Pyridoxal

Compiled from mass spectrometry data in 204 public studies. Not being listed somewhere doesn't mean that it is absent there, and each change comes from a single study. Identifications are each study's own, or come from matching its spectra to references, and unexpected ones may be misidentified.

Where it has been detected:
  blood plasma (Homo sapiens) [14 studies]
  liver (Mus musculus) [13 studies]
  blood plasma (Mus musculus) [12 studies]
  blood serum (Mus musculus) [10 studies]
  urine (Homo sapiens) [6 studies]
  K562 cells (Homo sapiens) [6 studies]
  cecal contents (Mus musculus) [6 studies]
  blood serum (Homo sapiens) [5 studies]
  feces (Homo sapiens) [5 studies]
  feces (Mus musculus) [5 studies]
  kidney (Mus musculus) [5 studies]
  cerebrospinal fluid (Mus musculus) [5 studies]
  bone marrow-derived macrophages (Mus musculus) [4 studies]
  red blood cells (Homo sapiens) [3 studies]
  A549 cells (Homo sapiens) [3 studies]
  cerebrospinal fluid (Homo sapiens) [3 studies]
  brain (Mus musculus) [3 studies]
  lung (Mus musculus) [3 studies]
  heart (Mus musculus) [3 studies]
  spleen (Mus musculus) [3 studies]
  hippocampus (Rattus norvegicus) [3 studies]
  skeletal muscle (Bos taurus) [2 studies]
  blood serum (Canis lupus familiaris) [2 studies]
  larva (Danio rerio) [2 studies]
  liver (Danio rerio) [2 studies]
  induced neurons (Homo sapiens) [2 studies]
  U2OS cells (Homo sapiens) [2 studies]
  blood (Homo sapiens) [2 studies]
  A375 cells (Homo sapiens) [2 studies]
  cecum (Mus musculus) [2 studies]
  colon contents (Mus musculus) [2 studies]
  liver (Rattus norvegicus) [2 studies]
  right ventricle (Rattus norvegicus) [2 studies]
  feces (microbial community with Homo sapiens) [2 studies]
  eggs (Aedes albopictus) [1 study]
  edible part (Allium cepa) [1 study]
  edible part (Allium sativum) [1 study]
  whole animal (Aphaenogaster picea) [1 study]
  merozoites (Babesia divergens) [1 study]
  plant tissue (Begonia cucullata) [1 study]
  plant tissue (Bletilla striata) [1 study]
  whole animal (Caenorhabditis elegans) [1 study]
  MDCK cells (Canis lupus familiaris) [1 study]
  multiple tissues (Canna indica) [1 study]
  edible part (Capsicum annuum) [1 study]
  protonema (Ceratodon purpureus) [1 study]
  plant tissue (Cercis glabra) [1 study]
  mother bulb (Corydalis yanhusuo) [1 study]
  son bulb (Corydalis yanhusuo) [1 study]
  mixed tissues (Crataegus pinnatifida) [1 study]
  root (Cynodon transvaalensis with Belonolaimus longicaudatus) [1 study]
  brain (Danio rerio) [1 study]
  eye (Danio rerio) [1 study]
  fin (Danio rerio) [1 study]
  heart (Danio rerio) [1 study]
  intestine (Danio rerio) [1 study]
  muscle (Danio rerio) [1 study]
  blood serum (Danio rerio) [1 study]
  edible part (Daucus carota) [1 study]
  head (Drosophila melanogaster) [1 study]
  fruit (Eriobotrya japonica) [1 study]
  cultured cells (Escherichia coli) [1 study]
  edible part (Fragaria x ananassa) [1 study]
  pancreas (Homo sapiens) [1 study]
  AML cell lines (Homo sapiens) [1 study]
  pluripotent stem cells (Homo sapiens) [1 study]
  HT-29 cells (Homo sapiens) [1 study]
  breast milk (Homo sapiens) [1 study]
  cord blood plasma (Homo sapiens) [1 study]
  saliva (Homo sapiens) [1 study]
  liver (Homo sapiens) [1 study]
  fibroblasts (Homo sapiens) [1 study]
  MCF7 cells (Homo sapiens) [1 study]
  xenograft tumor (Homo sapiens with Mus musculus) [1 study]
  HOG cells (Homo sapiens) [1 study]
  fallopian tube epithelial cells (Homo sapiens) [1 study]
  ovarian cancer cells (Homo sapiens) [1 study]
  A549 cells (Homo sapiens with Rickettsia parkeri) [1 study]
  multiple myeloma cells (Homo sapiens) [1 study]
  esophagus (Homo sapiens) [1 study]
  CD8 CAR-T cells (Homo sapiens) [1 study]
  glioblastoma cells (Homo sapiens) [1 study]
  pulmonary artery smooth muscle cells (Homo sapiens) [1 study]
  MDA-MB-453 cells (Homo sapiens) [1 study]
  HEK293 cells (Homo sapiens) [1 study]
  SEM cells (Homo sapiens) [1 study]
  A375-VR cells (Homo sapiens) [1 study]
  red blood cells (Homo sapiens with Babesia divergens) [1 study]
  IMR-90 cells (Homo sapiens) [1 study]
  H1299 cells (Homo sapiens) [1 study]
  HEK293T cells (Homo sapiens) [1 study]
  cerebellum (Homo sapiens) [1 study]
  lymphoblastoid cell lines (Homo sapiens) [1 study]
  neural progenitor cells (Homo sapiens) [1 study]
  iPSC-derived forebrain excitatory neurons (Homo sapiens) [1 study]
  143B cells (Homo sapiens) [1 study]
  143B cells (Homo sapiens with Saccharomyces cerevisiae) [1 study]
  MDA-MB-231 cells (Homo sapiens) [1 study]
  MDS-L cells (Homo sapiens) [1 study]
  edible part (Lactuca sativa) [1 study]
  plant tissue (Lygodium japonicum) [1 study]
  edible part (Malus domestica) [1 study]
  cecal contents (Mesocricetus auratus) [1 study]
  bone marrow (Mus musculus) [1 study]
  small intestinal content (Mus musculus) [1 study]
  hindbrain (Mus musculus) [1 study]
  induced pluripotent stem cells (Mus musculus) [1 study]
  embryonic stem cells (Mus musculus) [1 study]
  feces (Mus musculus with Bacteroides acidifaciens) [1 study]
  feces (Mus musculus with Clostridia) [1 study]
  feces (Mus musculus with Escherichia coli) [1 study]
  cecal contents (Mus musculus with Clostridioides difficile) [1 study]
  CD8+ T cells (Mus musculus) [1 study]
  urine (Mus musculus with Bacteroides thetaiotaomicron) [1 study]
  urine (Mus musculus with Clostridium sporogenes) [1 study]
  blood plasma (Mus musculus with Plasmodium chabaudi) [1 study]
  peritoneal macrophages (Mus musculus) [1 study]
  peritoneal macrophages (Mus musculus with Homo sapiens) [1 study]
  red blood cells (Mus musculus) [1 study]
  colon (Mus musculus) [1 study]
  skeletal muscle (tibialis anterior) (Mus musculus) [1 study]
  skeletal muscle (upper arm) (Mus musculus) [1 study]
  4T1 cells (Mus musculus) [1 study]
  cecum (Mus musculus with Escherichia coli) [1 study]
  cecum (Mus musculus with microbial community) [1 study]
  Fh1fl/fl cells (Mus musculus) [1 study]
  Fh1-/- cells (Mus musculus) [1 study]
  urine (Mus musculus) [1 study]
  blood CD8+ T cells (Mus musculus) [1 study]
  cecal contents (Mus musculus with Eggerthella lenta) [1 study]
  large intestine contents (Mus musculus) [1 study]
  large intestine contents (Mus musculus with Eggerthella lenta) [1 study]
  small intestine contents (Mus musculus) [1 study]
  small intestine contents (Mus musculus with Eggerthella lenta) [1 study]
  choroid plexus (Mus musculus) [1 study]
  cultured kidney cells (Mus musculus) [1 study]
  MEL cells (Mus musculus) [1 study]
  small intestine (Mus musculus) [1 study]
  embryonic cerebrospinal fluid (Mus musculus) [1 study]
  colon mucosa (Mus musculus) [1 study]
  extraocular muscle (Mus musculus) [1 study]
  quadriceps muscle (Mus musculus) [1 study]
  CD8 CAR-T cells (Mus musculus) [1 study]
  bladder (Mus musculus) [1 study]
  proximal small intestine contents (Mus musculus) [1 study]
  mid small intestine contents (Mus musculus) [1 study]
  distal small intestine contents (Mus musculus) [1 study]
  amygdala (Mus musculus) [1 study]
  hippocampus (Mus musculus) [1 study]
  bone marrow-derived macrophages (Mus musculus with Escherichia coli) [1 study]
  extensor digitorum longus muscle (Mus musculus) [1 study]
  soleus muscle (Mus musculus) [1 study]
  lung tumor-derived cell lines (Mus musculus) [1 study]
  3T3-L1 cells (Mus musculus) [1 study]
  CD4+ T cells (Mus musculus) [1 study]
  small cell lung cancer cells (Mus musculus) [1 study]
  T cells (Mus musculus) [1 study]
  edible part (Musa acuminata) [1 study]
  plant tissue (Nerium oleander) [1 study]
  edible part (Ocimum basilicum) [1 study]
  rumen fluid (Ovis aries) [1 study]
  fruit (Phoenix dactylifera) [1 study]
  leaf (Piper) [1 study]
  red blood cells (Plasmodium falciparum with Homo sapiens) [1 study]
  cultured cells (Porphyromonas gingivalis) [1 study]
  cultured cells (Prochlorococcus marinus) [1 study]
  cultured cells (Prochlorococcus marinus with Prochlorococcus phage P-SSP7) [1 study]
  edible part (Pyrus communis) [1 study]
  blood serum (Rattus norvegicus) [1 study]
  hypothalamus (Rattus norvegicus) [1 study]
  brain (Rattus norvegicus) [1 study]
  amniotic fluid (Rattus norvegicus) [1 study]
  lung (Rattus norvegicus) [1 study]
  cerebrospinal fluid (Rattus norvegicus) [1 study]
  blood plasma (Rattus norvegicus) [1 study]
  plant tissue (Rhynchosia volubilis) [1 study]
  mixed tissues (Sagittaria trifolia) [1 study]
  adult female worms (Schistosoma mansoni) [1 study]
  plant tissue (Selaginella moellendorffii) [1 study]
  edible part (Solanum lycopersicum) [1 study]
  plant tissue (Solanum nigrum) [1 study]
  edible part (Solanum tuberosum) [1 study]
  edible part (Spinacia oleracea) [1 study]
  flag leaf (Triticum aestivum) [1 study]
  cultured cells (Trypanosoma brucei brucei) [1 study]
  plant tissue (Vachellia farnesiana) [1 study]
  V1 blastomere of 8-cell embryo (Xenopus laevis) [1 study]
  several tissues (Zea mays) [1 study]
  kernel (Zea mays) [1 study]
  edible part (Zea mays) [1 study]
  gut (microbial community with Mus musculus) [1 study]
  stromatolite mat (microbial community) [1 study]
  dental plaque (microbial community with Homo sapiens) [1 study]
  open ocean surface seawater (microbial community) [1 study]
  feces (microbial community with Mus musculus) [1 study]
  seawater (microbial community) [1 study]
  sea ice (microbial community) [1 study]

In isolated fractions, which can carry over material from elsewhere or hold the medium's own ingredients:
  cultured cells, ethyl acetate extract of culture broth (Escherichia coli) [1 study]
  breast milk, fat fraction (Homo sapiens) [1 study]
  breast milk, skim fraction (Homo sapiens) [1 study]
  CAR-T cells, culture medium (Homo sapiens) [1 study]
  erythrocyte culture medium, culture medium (Homo sapiens) [1 study]
  erythrocyte culture medium, culture medium (Homo sapiens with Babesia divergens) [1 study]
  lymphoblastoid cell lines, culture medium (Homo sapiens) [1 study]
  culture medium (Mus musculus) [1 study]

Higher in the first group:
  mdx vs wild type, both after scruff stress, in blood plasma of adult male C57BL/10 wild-type and mdx mice: 1.7× (n=8)
  simplified microbiota colonization vs germ-free, in cecum content of 12-week-old mice: 1.6× (n=8)
  fiber-rich vs fiber-free diet, both germ-free, in cecal contents of germ-free BALB/c mice: quantified only in GF fiber-rich (n=4)
  fiber-rich vs fiber-free diet, both colonized with 14SM, in cecal contents of BALB/c mice colonized with a 14-member synthetic human gut microbiota: 3.8× (n=4)
  14SM colonization vs germ-free, both on fiber-free diet, in cecal contents of BALB/c mice colonized with a 14-member synthetic human gut microbiota vs cecal contents of germ-free BALB/c mice: quantified only in 14SM fiber-free (n=4)
  14SM colonization vs germ-free, both on fiber-rich diet, in cecal contents of BALB/c mice colonized with a 14-member synthetic human gut microbiota vs cecal contents of germ-free BALB/c mice: 2× (n=4)
  11 Gy irradiation vs not irradiated, both after saline infusion, in colon of mice: 4.3× (n=4)
  Clostridia consortium colonization vs germ-free, in feces of germ-free C57BL/6 mice: 2× (n=4)
  week 4 vs week 1 after diagnosis, in stool of people with primary Clostridioides difficile infection: 1.6× (n=36)
  5 days low serum vs standard culture, patient fibroblasts, in cultured human fibroblasts from patients: 1.8× (n=7)
  5 days low serum vs standard culture, control fibroblasts, in cultured human fibroblasts from patients: 1.8× (n=7)
  CKi (8 h) vs untreated, in cultured human glioblastoma cells: 2× (n=3)
  100 nM folic acid vs 2,000 nM folic acid (6 days), in human K562 cells cultured in RPMI: 1.5× (n=4)
  chronic 5% CCl4 vs olive oil control, in liver of mice: 2.1× (n=6)
  chronic 10% CCl4 vs olive oil control, in liver of mice: 2.1× (n=6)
  4T1 breast cancer (14 days) vs sham, in Nnmt knockout, in liver of adult female BALB/c mice: 1.7× (n=5)
  p38 gamma knockdown vs scrambled control, in human MDA-MB-231 breast cancer cells: 1.7× (n=10)
  100 nM folic acid for 4 days vs 2,000 nM folic acid, in mouse erythroleukemia (MEL) cells in culture: 1.5× (n=4)
  sting nematode inoculation vs uninoculated, in roots of African bermudagrass line AB33 (moderately tolerant) grown in sand in a greenhouse: 1.6× (n=7)
  ASCL1-high neuroendocrine floaters vs ASCL1-low non-neuroendocrine stickers, in small cell lung cancer cells derived from Rb1/Trp53 floxed (RP) mouse tumours: 4.8× (n=10)

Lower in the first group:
  ranolazine vs no ranolazine in vemurafenib-resistant cells, in human A375 melanoma cells: 1.9× (n=4)
  0.25% MgSO4 vs 0.01% MgSO4, in biofilms of Escherichia coli grown for 72 h in CFA medium: 1.5× (n=5)
  0.50% MgSO4 vs 0.01% MgSO4, in biofilms of Escherichia coli grown for 72 h in CFA medium: 2× (n=5)
  GHR knockout vs wild type, in plasma of fasted young adult male mice of the global GHR knockout line: 1.5× (n=6)
  8 Gy irradiation vs not irradiated, saline-infused, in blood plasma of mice: 4.1× (n=4)
  11 Gy irradiation vs not irradiated, saline-infused, in blood plasma of mice: 3.6× (n=4)
  7 Gy irradiation vs not irradiated, iron-loaded, in blood plasma of mice: 3.1× (n=5)
  8 Gy irradiation vs not irradiated, iron-loaded, in blood plasma of mice: 1.6× (n=5); this study has 2 more such comparisons
  diabetic vs healthy, in serum of pet dogs: 1.8× (n=12)
  diabetic vs healthy, both fasted, in serum of pet dogs: 1.8× (n=9)
  24 h fasted vs fed, both saline-treated, in serum of adult male mice: 2.3× (n=4)
  24-month-old vs 3-month-old, in brain of male C57BL/6NCrl mice: 1.5× (n=7)
  amoxicillin vs vehicle, in luminal contents of the cecum of C57BL/6 mice: 12× (n=6)
  amoxicillin vs vehicle, in luminal contents of the colon of C57BL/6 mice: 6.6× (n=5)
  amoxicillin vs vehicle, in luminal contents of the distal small intestine of C57BL/6 mice: 2.1× (n=6)
  Escherichia coli colonization vs germ-free, in feces of germ-free C57BL/6 mice: 1.7× (n=3)
  high temperature vs control temperature, 7 days, in flag leaves of bread wheat cultivar Sonalika: 1.8× (n=6)
  high temperature vs control temperature, 7 days, in flag leaves of stay-green bread wheat genotype: 1.7× (n=6)
  anoxia (0.1% O2) vs normoxia (21% O2), in human HCT-116 colorectal cancer cells, aqueous-phase metabolite extract: 2.2× (n=10)
  anoxia (0.1% O2) vs hypoxia (2% O2), in human HCT-116 colorectal cancer cells, aqueous-phase metabolite extract: 2.1× (n=10)
  involution day 8 vs lactation day 10, in liver of female rats: 2.5× (n=5)
  TNFα + IL1β vs vehicle, 48 h, attached, in human MDA-MB-453 breast cancer cells cultured with 13C11-tryptophan: 2.2× (n=3)
  maturity period vs expansion period, in mother bulbs of field-grown Corydalis yanhusuo: 3.2× (n=3)
  malnourished diet vs control isocaloric diet, in small intestinal fecal contents from female C57BL/6 mice: 2.5× (n=4)
  maturity period vs expansion period, in son bulbs of field-grown Corydalis yanhusuo: 1.9× (n=3)

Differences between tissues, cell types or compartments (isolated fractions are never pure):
  kidney vs liver, in Mus musculus: 3× higher (n=3)